# Aceglutamide

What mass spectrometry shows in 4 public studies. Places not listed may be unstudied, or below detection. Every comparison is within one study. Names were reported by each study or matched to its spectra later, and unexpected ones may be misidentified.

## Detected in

- urine (Homo sapiens) — 1 study
- liver (Mus musculus) — 1 study
- urine (Rattus norvegicus) — 1 study
- midgut contents (Spodoptera frugiperda) — 1 study